# CTHT_0062930, Branched-chain-amino-acid aminotransferase, Chaetomium thermophilum

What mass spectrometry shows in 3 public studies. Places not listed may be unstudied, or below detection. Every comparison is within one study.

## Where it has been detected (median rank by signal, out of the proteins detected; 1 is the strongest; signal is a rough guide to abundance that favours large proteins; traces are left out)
• cultured cells  no. 120 of 5000 (1 study)
• mycelium  no. 210 of 3700 (1 study)

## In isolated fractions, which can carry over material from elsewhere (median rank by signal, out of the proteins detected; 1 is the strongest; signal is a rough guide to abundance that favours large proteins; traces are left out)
• cultured cells, high-molecular-weight SEC fractions  no. 800 of 3000 (1 study)